## Sult1d1 (Sulfotransferase 1 family member D1) in Mus musculus

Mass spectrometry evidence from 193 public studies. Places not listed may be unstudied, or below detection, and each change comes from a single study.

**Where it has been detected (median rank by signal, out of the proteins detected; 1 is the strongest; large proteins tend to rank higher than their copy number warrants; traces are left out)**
* glomeruli — #88 of 9700 (1 study)
* kidney (Mus musculus with Mouse kidney parvovirus) — #75 of 2100 (1 study)
* cecum — #190 of 4200 (1 study)
* kidney — #210 of 4800 (28 studies, middle half 110 to 300)
* kidney tubules — #270 of 6100 (2 studies)
* large intestine — #320 of 7300 (1 study)
* kidney cortex — #200 of 1800 (1 study)
* bronchoalveolar lavage fluid — #210 of 1500 (2 studies, 190 to 230)
* proximal colon — #420 of 5900 (1 study)
* trachea — #220 of 1300 (1 study)
* kidney glomerulus — #730 of 8800 (1 study)
* small intestine — #610 of 6000 (2 studies, 490 to 720)
* intestine — #670 of 6000 (4 studies, 480 to 1400)
* liver — #600 of 4500 (93 studies, middle half 410 to 800)
* abscess interface (Mus musculus with Staphylococcus aureus) — #460 of 2200 (1 study)
* cortical GFP-negative cells — #580 of 3200 (1 study)
* intestinal epithelial cells — #890 of 7300 (1 study)
* gastric epithelial cells — #700 of 4400 (1 study)
* primary hepatocytes — #740 of 4900 (2 studies, 710 to 780)
* glomerulus — #710 of 4200 (5 studies, 270 to 1000)
* distal colon — #870 of 6000 (1 study)
* colon epithelial cells — #900 of 5800 (4 studies, 680 to 2100)
* ileum — #470 of 1600 (3 studies, 280 to 880)
* jejunum — #900 of 4500 (4 studies, 320 to 1800)
* intestinal organoids — #930 of 4600 (3 studies, 890 to 2400)
* urine — #350 of 620 (4 studies, 300 to 380)
* colon absorptive progenitor cells — #580 of 1600 (1 study)
* colonic mucus — #560 of 1500 (1 study)
* renal proximal tubule cells — #680 of 2000 (1 study)
* stomach — #1400 of 7700 (3 studies, 1000 to 2500)
* ileum (Mus musculus with Schistosoma mansoni) — #540 of 1100 (1 study)
* Paneth cells (Mus musculus with Salmonella enterica) — #1100 of 4600 (1 study)
* colon crypt stem cells — #670 of 1600 (1 study)
* Paneth cells — #1100 of 4600 (1 study)
* olfactory bulb — #990 of 3200 (2 studies, 520 to 1500)
* kidney abscess (Mus musculus with Staphylococcus aureus) — #820 of 2100 (1 study)
* colon — #1200 of 3700 (10 studies, middle half 740 to 1400)
* hepatocytes — #1400 of 5300 (4 studies, 570 to 1600)
* AML12 cells — #1500 of 5800 (2 studies, 1100 to 1900)
* colon enterocytes — #780 of 1500 (1 study)
* pancreatic islets — #1800 of 5900 (5 studies, 1400 to 3100)
* small intestine epithelium — #1600 of 4200 (2 studies, 770 to 2500)
* alveolar type 2 cells — #1800 of 3700 (1 study)
* colon epithelium (Mus musculus with Citrobacter rodentium) — #2600 of 6300 (1 study)
* colon (Mus musculus with Citrobacter rodentium) — #2500 of 4700 (1 study)
* lung — #3100 of 6600 (9 studies, middle half 2200 to 3200)
* intestinal crypts — #2700 of 4100 (1 study)
* brain — #4600 of 7600 (4 studies, 4200 to 5000)

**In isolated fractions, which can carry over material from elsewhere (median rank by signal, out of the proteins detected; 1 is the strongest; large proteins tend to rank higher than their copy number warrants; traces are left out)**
* kidney, nuclear extract — #190 of 7200 (1 study)
* liver, cytoplasm — #270 of 6600 (1 study)
* blood plasma, extracellular vesicles — #360 of 1500 (1 study)
* liver, membranes — #780 of 3400 (1 study)
* liver, nuclear extract — #1100 of 6500 (1 study)

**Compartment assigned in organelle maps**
* cytoplasm — liver

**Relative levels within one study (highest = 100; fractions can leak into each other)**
* kidney 100, liver 36, brain 8
* kidney 100
* kidney 100, liver 52, brain 13
* kidney 100, large intestine 47, small intestine 21, stomach 15, down to lung 2
* fractions of 4T1 cells: small extracellular vesicles 100, large extracellular vesicles 16, 2800 g pellet 8

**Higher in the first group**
* hymeglusin vs untreated control — mouse small intestinal organoids grown in culture — 1.8x (n=3)
* differentiated enterocyte-like state (Wnt inhibition with IWP-2) vs crypt-like state (Wnt stimulation with CHIR99021) — mini-gut organoids grown from mouse Lgr5+ intestinal stem cells in Matrigel — 31x (n=3)
* differentiated (Wnt inhibition, IWP-2) vs crypt-like (Wnt stimulation, CHIR99021) — mini-gut organoids grown in Matrigel from mouse Lgr5+ intestinal stem cells — 30x (n=3)
* 4-OHT-induced Cdk8 deletion (Cdk8/19 knockout) vs ethanol vehicle — small intestinal organoids from VillinCreER T2 Cdk8 flox/flox Cdk19 knockout mice — 2.8x (n=3)
* 4 weeks vs 1 week of age — kidney of C57BL/6J mice — 5.5x (n=10)
* dietary restriction vs ad libitum feeding — Lgr5-high intestinal stem cells sorted from small intestinal crypts of old mice — 1.8x (n=4)
* 4 weeks vs 1 week of age — liver of C57BL/6J mice — 1.8x (n=10)
* cold (5 °C) vs thermoneutral (30 °C), 3 weeks — liver of male C57BL/6J mice — 1.5x (n=8)
* 24 h 2D culture of primary hepatocytes vs whole liver — primary hepatocytes isolated from liver of adult male C57BL/6NTac mice and 2D-cultured vs liver of adult male C57BL/6NTac mice — 2.7x (n=8)

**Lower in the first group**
* carbon black (162 µg, day 1) vs vehicle control — bronchoalveolar lavage fluid of mice after intratracheal instillation — 4.5x (n=3)
* LPS (48 h) vs unchallenged, wild type mice — bronchoalveolar lavage fluid of mice — 7.4x
* LPS (48 h) vs unchallenged, mannose receptor knockout mice — bronchoalveolar lavage fluid of mice — 11x
* DSS colitis day 10 vs healthy — decellularized extracellular matrix of colon from mice — 2.3x (n=5)
* wild-type C. rodentium-attached cells (6 dpi) vs uninfected — EpCAM+ colonic epithelial cells sorted from distal colon of C57BL/6 mice — 7.2x (n=3)
* CRM12 C. rodentium-attached cells (6 dpi) vs uninfected — EpCAM+ colonic epithelial cells sorted from distal colon of C57BL/6 mice — 5x (n=3)
* wild-type Citrobacter rodentium infection vs uninfected — intestinal epithelial cells isolated from the colon of mice — 1.9x (n=2)
* unilateral ureteral obstruction vs sham operation — kidney of adult mice — 7.1x (n=5)
* liver-specific Uox knockout vs control — kidney of mice with hepatocyte-specific Uox deletion and control mice — 1.6x (n=6)
* hepatocyte GR knockout vs GFP control, unfed at zeitgeber time 12 — liver of adult Nr3c1 fl/fl mice — 1.8x (n=6)
* hepatocyte GR knockout vs GFP control, fed at zeitgeber time 14 — liver of adult Nr3c1 fl/fl mice — 1.9x (n=5)
* hepatocyte GR knockout vs GFP control, fed at zeitgeber time 18 — liver of adult Nr3c1 fl/fl mice — 2.2x (n=6)
* with gut microbiota vs germ-free, both fed palm oil diet — liver of mice — 2x (n=5)
* Adh5 knockout vs wild type, both bleomycin-treated — lung of adult C57BL/6J mice — 1.5x (n=3)
* Tmed6 knockdown vs control — mouse MIN6 pancreatic beta-cells — 2.5x (n=4)
* beta-cell Vps41 knockout vs floxed control — pancreatic islets of female mice — 3.5x (n=3)
* treated vs untreated — proximal colon of mice — 1.7x (n=8)

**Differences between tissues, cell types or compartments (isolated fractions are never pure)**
* distal vs proximal colon epithelium — Mus musculus — 2.7x lower (n=4)
* villi vs crypts, both pair-fed — Mus musculus — 5.2x higher (n=7)
* kidney vs brain — Mus musculus — 13x higher (n=2)
* kidney vs brain — Mus musculus — 7.8x higher (n=2)
* kidney vs liver, ZT4 — Mus musculus nuclear extract — 7.2x higher (n=3)
* kidney vs liver, ZT7 — Mus musculus nuclear extract — 5.4x higher (n=3)
* kidney vs liver, ZT10 — Mus musculus nuclear extract — 2.1x higher (n=3)
* abscess vs cortex, 4 days post infection — Mus musculus — 4.9x lower (n=3)
* Lgr5-high cells vs Lgr5-low cells — Mus musculus — 1.7x lower (n=12)
* liver vs brain — Mus musculus — 4.6x higher (n=2)
* liver vs brain — Mus musculus — 4.1x higher (n=2)
* lung vs kidney — Mus musculus — quantified only in kidney (n=3)
* lung vs liver, ZT7 — Mus musculus nuclear extract — 4.4x lower (n=3)
* lung vs liver, ZT10 — Mus musculus nuclear extract — 18x lower (n=3)